**Tumor necrosis factor alpha-induced protein 8-like protein 1 (Tnfaip8l1), Mus musculus [Q8K288]**

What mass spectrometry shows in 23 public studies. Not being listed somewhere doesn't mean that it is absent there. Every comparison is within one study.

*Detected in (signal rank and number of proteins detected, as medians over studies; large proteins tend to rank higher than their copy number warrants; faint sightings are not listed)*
* T cells [no. 1400 of 7400 (1 study)]
* primary neurons [no. 2100 of 9200 (1 study)]
* dorsal root ganglion [no. 3300 of 8800 (2 studies, 2900 to 3700)]
* heart [no. 3200 of 6800 (2 studies, 1900 to 4400)]
* CD4+ T cells [no. 3600 of 6600 (2 studies, 3000 to 4200)]
* liver [no. 3900 of 7400 (11 studies, middle half 2000 to 4500)]

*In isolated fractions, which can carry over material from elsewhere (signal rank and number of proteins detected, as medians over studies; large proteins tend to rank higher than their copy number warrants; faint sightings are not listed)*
* gonadal white adipocytes, culture medium [no. 1400 of 6900 (1 study)]

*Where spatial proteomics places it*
* cytoplasm [liver]

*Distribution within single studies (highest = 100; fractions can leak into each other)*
* fractions of neural stem cells: cytosol 100, whole 53, nucleus 22

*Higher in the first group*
* cytoplasmic fraction of livers from 3-month-old C57BL/6 mice | p62 T352A knock-in vs p62 wild type, both with hepatocyte Atg7 knockout | 8.4x

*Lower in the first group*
* brain of C57BL/6J mice | 4 weeks vs 1 week of age | quantified only in 1 week (n=9)
* primary CD4+ T cells from mice transduced with an empty vector | CD3/CD28 activation for 24 h vs non-stimulated, empty vector | 2.1x (n=4)
* primary CD4+ T cells from mice transduced with an empty vector | CD3/CD28 activation for 48 h vs non-stimulated, empty vector | 2.4x (n=4)
* CD8+ T cells from wild-type mice | CD3/CD28 stimulation for 48 h vs not stimulated, Foxk1 knockout | 2x (n=4)
* livers of adult female mice after 24 h fasting | hepatocyte Tsc1 knockout with RagA GTP vs wild type | 2.3x (n=4)
* cytoplasmic fraction of livers from 3-month-old C57BL/6 mice | hepatocyte-specific Atg7 knockout vs control | 8.8x

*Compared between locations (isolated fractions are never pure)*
* Mus musculus | dorsal spinal cord vs dorsal root ganglia | quantified only in DRG (n=6)
* Mus musculus nuclear extract | kidney vs liver, ZT7 | 1.9x lower (n=3)
* mouse neural stem cells | nucleus vs whole cell input | 2.4x lower (n=4)
* mouse neural stem cells | nucleus vs cytosol | 4.6x lower (n=4)
* Mus musculus T-cell blasts | TIS vs parental cell lysate | quantified only in CD4 TIS (n=3)
* Mus musculus T-cell blasts | exosomes vs parental cell lysate | quantified only in CD4 exosomes (n=3)